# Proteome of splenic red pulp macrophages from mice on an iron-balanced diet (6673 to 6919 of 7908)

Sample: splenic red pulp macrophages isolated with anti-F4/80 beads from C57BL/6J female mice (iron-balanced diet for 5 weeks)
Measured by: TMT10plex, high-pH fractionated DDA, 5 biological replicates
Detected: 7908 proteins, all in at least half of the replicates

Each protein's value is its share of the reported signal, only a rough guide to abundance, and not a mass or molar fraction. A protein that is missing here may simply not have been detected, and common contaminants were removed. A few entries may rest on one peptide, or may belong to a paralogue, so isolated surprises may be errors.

symbol	name	share (ppm)
Espl1	Separin	7.8
Soat2	Sterol O-acyltransferase 2	7.8
Ift80	Intraflagellar transport protein 80 homolog	7.7
Zbed5	SCAN domain containing 3	7.7
Tarbp1	tRNA (guanosine(18)-2'-O)-methyltransferase TARBP1	7.7
Adipoq	Adiponectin	7.7
Hdac7	Histone deacetylase 7	7.7
Urgcp	Up-regulator of cell proliferation	7.7
Cstf2t	Cleavage stimulation factor subunit 2 tau variant	7.7
Slc7a1	High affinity cationic amino acid transporter 1	7.7
Igkv8-27	Protein Igkv8-27	7.7
Ralgapa2	Ral GTPase-activating protein subunit alpha-2	7.7
Mttp	Microsomal triglyceride transfer protein large subunit	7.7
Rhoq	Rho-related GTP-binding protein RhoQ	7.7
Polr1d	DNA-directed RNA polymerases I and III subunit RPAC2	7.7
Aff1	AF4/FMR2 family member 1	7.7
Dph3	Diphthamide biosynthesis protein 3	7.7
Neil1	Endonuclease 8-like 1	7.7
Ghdc	GH3 domain-containing protein	7.7
Frmd4a	FERM domain-containing protein 4A	7.7
Zbtb38	CtBP-interacting BTB zinc finger protein	7.7
Nr1h2	Oxysterols receptor LXR-beta	7.7
Txndc16	Thioredoxin domain-containing protein 16	7.7
Tmem104	Transmembrane protein 104	7.6
Elac1	Zinc phosphodiesterase ELAC protein 1	7.6
Leprotl1	Leptin receptor overlapping transcript-like 1	7.6
Dpy19l4	Probable C-mannosyltransferase DPY19L4	7.6
Tubgcp5	Gamma-tubulin complex component 5	7.6
Q922M7	Ashwin	7.6
Kifap3	Kinesin-associated protein 3	7.6
Klhl7	Kelch-like 7 (Drosophila), isoform CRA_c	7.6
Aasdhppt	L-aminoadipate-semialdehyde dehydrogenase-phosphopantetheinyl transferase	7.6
Map3k11	Mitogen-activated protein kinase kinase kinase 11	7.6
Gm4955	Protein Gm4955	7.6
Atp5sl	ATP synthase subunit s-like protein	7.6
Dguok	Deoxyguanosine kinase, mitochondrial	7.6
Taf11	Transcription initiation factor TFIID subunit 11	7.6
Ighv8-6	Protein Ighv8-6	7.6
Asb2	Ankyrin repeat and SOCS box protein 2	7.6
Notch2	Neurogenic locus notch homolog protein 2	7.6
Cln8	Ceroid-lipofuscinosis, neuronal 8, isoform CRA_a	7.5
Smad5	Mothers against decapentaplegic homolog 5	7.5
Igkv6-13	Protein Igkv6-13	7.5
Gm20431	Protein Gm20431	7.5
Atpsckmt	ATP synthase subunit C lysine N-methyltransferase	7.5
Ccdc58	Coiled-coil domain-containing protein 58	7.5
Gemin2	Gem-associated protein 2	7.5
Lyrm4	LYR motif-containing protein 4	7.5
Tlr1	Toll-like receptor	7.5
Tmem50a	Transmembrane protein 50A	7.5
Dcp1b	DCP1 decapping enzyme homolog b (S. cerevisiae)	7.5
Adam8	Disintegrin and metalloproteinase domain-containing protein 8	7.4
Q6PIU9	Uncharacterized protein FLJ45252 homolog	7.4
Trbv3	Protein Trbv3	7.4
Tmem131	Transmembrane protein 131	7.4
Adrb2	Beta-2 adrenergic receptor	7.4
Rnf121	E3 ubiquitin ligase Rnf121	7.4
Rrs1	Ribosome biogenesis regulatory protein homolog	7.4
mt-Co3	Cytochrome c oxidase subunit 3	7.4
Lin28b	Protein lin-28 homolog B	7.4
Pde8a	High affinity cAMP-specific and IBMX-insensitive 3',5'-cyclic phosphodiesterase 8A	7.4
Nbr1	Neighbor of Brca1 gene 1	7.4
March5	E3 ubiquitin-protein ligase MARCH5	7.4
Tnfrsf1b	Tumor necrosis factor receptor superfamily member 1B	7.4
Btla	B- and T-lymphocyte attenuator	7.4
Cdc45	Cell division control protein 45 homolog	7.4
D17H6S53E	DNA segment, Chr 17, human D6S53E	7.4
Coq3	Ubiquinone biosynthesis O-methyltransferase, mitochondrial	7.4
Prkce	Protein kinase C epsilon type	7.3
Borcs7	BLOC-1-related complex subunit 7	7.3
Gins4	DNA replication complex GINS protein SLD5	7.3
Ankrd13c	Ankyrin repeat domain-containing protein 13C	7.3
Pf4	Chemokine (C-X-C motif) ligand 4, isoform CRA_a	7.3
Rxra	Retinoic acid receptor RXR-alpha	7.3
Il1rn	Interleukin-1 receptor antagonist protein	7.3
Bola1	BolA-like protein 1	7.3
Pibf1	Protein Pibf1	7.3
Ighv5-12	Protein Ighv5-12	7.3
Atg14	Beclin 1-associated autophagy-related key regulator	7.3
Tbc1d25	TBC1 domain family member 25	7.3
Clec16a	Protein CLEC16A	7.3
Rbm43	RNA-binding protein 43	7.2
Gab1	GRB2-associated-binding protein 1	7.2
Prr12	Proline-rich protein 12	7.2
Btg1	Protein BTG1	7.2
Tbrg1	Transforming growth factor beta regulator 1	7.2
Fam109b	Sesquipedalian-2	7.2
Sap30	Histone deacetylase complex subunit SAP30	7.2
Dnajc19	Mitochondrial import inner membrane translocase subunit TIM14	7.2
Sh3bp4	SH3 domain-binding protein 4	7.2
Ptbp3	Polypyrimidine tract-binding protein 3	7.2
Fem1b	Protein fem-1 homolog B	7.2
Mcfd2	Multiple coagulation factor deficiency 2 isoform 1	7.2
Trac	T-cell receptor alpha chain constant	7.2
Tmem71	Transmembrane protein 71	7.2
Secisbp2l	SECIS binding protein 2-like	7.2
Znf639	Zinc finger protein 639	7.2
H2-T23	H-2 class I histocompatibility antigen, D-37 alpha chain	7.1
Rab23	Ras-related protein Rab-23	7.1
Adat2	tRNA-specific adenosine deaminase 2	7.1
B3galt4	Hexosyltransferase	7.1
Rnf169	E3 ubiquitin-protein ligase RNF169	7.1
Cyp39a1	24-hydroxycholesterol 7-alpha-hydroxylase	7.1
Klra17	Killer cell lectin-like receptor, subfamily A, member 17	7.1
Map2k7	Dual specificity mitogen-activated protein kinase kinase 7	7.1
Atn1	Atrophin-1	7.1
Bbx	HMG box transcription factor BBX	7
Fam98a	Protein FAM98A	7
Rab40c	Ras-related protein Rab-40C	7
Kcna3	Potassium voltage-gated channel subfamily A member 3	7
Kctd6	BTB/POZ domain-containing protein KCTD6	7
Hsh2d	Hematopoietic SH2 domain-containing protein	7
Prmt6	Protein arginine N-methyltransferase 6	7
Marchf6	E3 ubiquitin-protein ligase MARCHF6	7
Orai1	Calcium release-activated calcium channel 1	7
Kctd9	BTB/POZ domain-containing protein KCTD9	7
Ecd	Protein ecdysoneless homolog	7
Zmym1	Protein Zmym1	6.9
Arhgap39	DNA segment, Chr 15, Wayne State University 169, expressed, isoform CRA_a	6.9
Eurl	Protein EURL homolog	6.9
Naf1	H/ACA ribonucleoprotein complex non-core subunit NAF1	6.9
Ptges	Prostaglandin E synthase	6.9
Setdb2	Histone-lysine N-methyltransferase SETDB2	6.9
Wrap53	Telomerase Cajal body protein 1	6.9
Plekha5	Protein Plekha5	6.9
Plch1	Phosphoinositide phospholipase C	6.9
Smim12	Small integral membrane protein 12	6.9
Bcl2	Apoptosis regulator Bcl-2	6.9
Klhl5	Protein Klhl5	6.9
Rdh10	Retinol dehydrogenase 10	6.9
Arhgap6	Rho GTPase activating protein 6, isoform CRA_b	6.9
Sytl2	Synaptotagmin-like protein 2	6.9
Tbp	TATA-box-binding protein	6.8
Tmem192	Transmembrane protein 192	6.8
St6galnac2	Alpha-N-acetylgalactosaminide alpha-2,6-sialyltransferase 2	6.8
Chst12	Carbohydrate sulfotransferase 12	6.8
Cenpv	Centromere protein V	6.8
Mtss1	Metastasis suppressor 1, isoform CRA_e	6.8
Sh2b2	SH2B adapter protein 2	6.8
Telo2	Telomere length regulation protein TEL2 homolog	6.8
Igkv2-109	Protein Igkv2-109	6.8
Cbll1	E3 ubiquitin-protein ligase Hakai	6.8
Nat6	N-acetyltransferase 6	6.8
Mgl2	Macrophage galactose N-acetyl-galactosamine specific lectin 2	6.7
Dcp2	m7GpppN-mRNA hydrolase	6.7
Srgap3	SLIT-ROBO Rho GTPase-activating protein 3	6.7
Gcfc2	Intron Large complex component GCFC2	6.7
Gimap6	GTPase IMAP family member 6	6.7
Polr3d	DNA-directed RNA polymerase III subunit RPC4	6.7
Tnk2	Activated CDC42 kinase 1	6.7
Trav6-1	Protein Trav6-1	6.7
Tomt	Transmembrane O-methyltransferase homolog	6.7
Ppp1r9a	Protein Ppp1r9a	6.7
Ttc24	Tetratricopeptide repeat protein 24	6.7
Crybg3	Beta/gamma crystallin domain-containing protein 3	6.7
Ube2r2	Ubiquitin-conjugating enzyme E2 R2	6.7
Zc3h3	Zinc finger CCCH domain-containing protein 3	6.7
Aurkc	Aurora kinase C	6.7
Igkv2-137	Protein Igkv2-137	6.7
Apom	Apolipoprotein M	6.7
Sulf2	Extracellular sulfatase Sulf-2	6.7
Esco1	N-acetyltransferase ESCO1	6.7
Prkab2	5'-AMP-activated protein kinase subunit beta-2	6.6
Scn9a	Sodium channel protein type 9 subunit alpha	6.6
Elovl5	Elongation of very long chain fatty acids protein	6.6
Abhd17a	Alpha/beta hydrolase domain-containing protein 17A	6.6
Abca2	ATP-binding cassette sub-family A member 2	6.6
Pde3b	Phosphodiesterase	6.6
Cd33	Myeloid cell surface antigen CD33	6.6
Rbms1	RNA-binding motif, single-stranded-interacting protein 1	6.6
Rnf5	E3 ubiquitin-protein ligase RNF5	6.6
Pnkd	MCG114807, isoform CRA_c	6.6
Cnot6	CCR4-NOT transcription complex subunit 6	6.6
Ino80c	INO80 complex subunit C	6.6
Itga3	Integrin alpha-3	6.6
Ly6c2	Lymphocyte antigen 6C2	6.6
Igkv6-23	Protein Igkv6-23	6.6
Tssc4	Protein TSSC4	6.6
Igkv4-61	Protein Igkv4-61	6.6
Rrp15	RRP15-like protein	6.5
Ighv1-62-2	Protein Ighv1-62-2	6.5
Cldn13	Claudin	6.5
Cst7	Cystatin-F	6.5
Nprl2	GATOR1 complex protein NPRL2	6.5
Fbxl8	F-box and leucine-rich repeat protein 8, isoform CRA_b	6.5
Bicdl2	BICD family-like cargo adapter 2	6.5
Myo1d	Unconventional myosin-Id	6.5
Dhx32	DEAH (Asp-Glu-Ala-His) box polypeptide 32, isoform CRA_b	6.5
Ovca2	Esterase OVCA2	6.5
Kbtbd4	Kelch repeat and BTB domain-containing protein 4	6.5
Pigw	Phosphatidylinositol-glycan biosynthesis class W protein	6.5
Dcaf4	Protein Dcaf4	6.4
Igkv1-132	Protein Igkv1-132	6.4
Eral1	GTPase Era, mitochondrial	6.4
Commd10	COMM domain containing 10, isoform CRA_c	6.4
Mtatp8	ATP synthase F(0) complex subunit 8	6.4
Tmem62	Transmembrane protein 62	6.4
Tpcn2	Two pore calcium channel protein 2	6.4
Cnep1r1	Nuclear envelope phosphatase-regulatory subunit 1	6.4
Pcbp3	Poly(rC)-binding protein 3	6.4
Pdzd2	Protein Pdzd2	6.4
Fbxo11	F-box only protein 11	6.4
Snx11	Sorting nexin-11	6.4
Zfp292	Zinc finger protein 292	6.4
Tmem259	Membralin	6.4
Slc7a7	Y+L amino acid transporter 1	6.4
Zcchc18	Zinc finger CCHC domain-containing protein 18	6.4
Dhrsx	Polyprenol dehydrogenase	6.3
Serpina3f	Serine protease inhibitor A3F	6.3
Rpap2	Putative RNA polymerase II subunit B1 CTD phosphatase Rpap2	6.3
Pilra	Paired immunoglobulin-like type 2 receptor alpha	6.3
Dhrs3	Dehydrogenase/reductase (SDR family) member 3, isoform CRA_a	6.3
Narf	Nuclear prelamin A recognition factor	6.3
Ppp3cc	Serine/threonine-protein phosphatase 2B catalytic subunit gamma isoform	6.3
Capn15	Calpain-15	6.3
Pot1	Protection of telomeres protein 1	6.3
Brf1	BRF1 homolog, subunit of RNA polymerase III transcription initiation factor IIIB (S. cerevisiae)	6.3
Blnk	B-cell linker protein	6.3
Csnk1g3	Casein kinase I isoform gamma-3	6.3
Cops7b	COP9 signalosome complex subunit 7b	6.3
H2-Eb2	Histocompatibility 2, class II antigen E beta2	6.3
Ighv1-69	Protein Ighv1-69	6.3
4930522L14Rik	Protein 4930522L14Rik	6.3
Arl2bp	ADP-ribosylation factor-like protein 2-binding protein	6.3
Glmp	Glycosylated lysosomal membrane protein	6.3
Taf1c	TATA box-binding protein-associated factor RNA polymerase I subunit C	6.3
Otud7b	OTU domain-containing protein 7B	6.3
Atp2b2	Calcium-transporting ATPase	6.3
Mpv17	Protein Mpv17	6.2
Grm8	Glutamate receptor, metabotropic 8	6.2
Ms4a4c	Protein Ms4a4c	6.2
Pole2	DNA polymerase epsilon subunit 2	6.2
Mtnd4	NADH-ubiquinone oxidoreductase chain 4	6.2
Anapc10	Anaphase-promoting complex subunit 10	6.2
Lef1	Lymphoid enhancer binding factor 1, isoform CRA_d	6.2
Rnf170	E3 ubiquitin-protein ligase RNF170	6.2
Fastkd5	FAST kinase domain-containing protein 5, mitochondrial	6.2
Snx21	Sorting nexin-21	6.2
Arvcf	Splicing regulator ARVCF	6.2
Fbxo31	F-box only protein 31	6.2
Ccnyl1	Cyclin-Y-like protein 1	6.2
Adck4	AarF domain-containing protein kinase 4	6.2
Mctp2	Multiple C2 and transmembrane domain-containing protein 2	6.2
Igkv9-124	Protein Igkv9-124	6.2
Hpca	Neuron-specific calcium-binding protein hippocalcin	6.2
Slc15a3	Solute carrier family 15 member 3	6.2
Bscl2	Bernardinelli-Seip congenital lipodystrophy 2 homolog (Human), isoform CRA_a	6.2